OPG155 – Envelope protein OPG155 in Vaccinia virus

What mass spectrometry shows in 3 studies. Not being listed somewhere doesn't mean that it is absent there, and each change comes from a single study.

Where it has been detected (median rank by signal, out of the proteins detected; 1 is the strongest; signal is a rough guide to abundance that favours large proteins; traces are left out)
  HFFF-TERT fibroblasts (Homo sapiens with Vaccinia virus) | rank 3100 of 7200 (1 study)

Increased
  vaccinia virus 12 h vs 18 h mock — human HFFF-TERT fibroblasts — 22x (n=3)
  vaccinia virus 18 h vs 18 h mock — human HFFF-TERT fibroblasts — 33x (n=3)
  vaccinia virus vs mock, both with AraC for 6 h — human HFFF-TERT fibroblasts — 2.5x (n=3)
  C6L-deleted vs wild-type vaccinia virus infection (12 h) — human HFFF-TERT fibroblasts — 1.7x (n=3)
  vvDD-IL15 vaccinia virus infection vs mock — human PANC-1 pancreatic carcinoma cells — 4.8x (n=4)
  vvDD-IL2 vaccinia virus infection vs mock — human PANC-1 pancreatic carcinoma cells — 4.3x (n=4)
  MVA infection (4 h) vs mock-infected (4 h) — PMA-differentiated human THP-1 macrophages — 60x (n=2)
  MVA infection (12 h) vs mock-infected (12 h) — PMA-differentiated human THP-1 macrophages — 430x (n=2)
  MVA infection with cytosine arabinoside (12 h) vs mock-infected (12 h) — PMA-differentiated human THP-1 macrophages — 160x (n=2)

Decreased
  MG132 (from 2 h after infection) vs no MG132, in vaccinia virus infection at 12 h — human HFFF-TERT fibroblasts — 3.3x (n=3)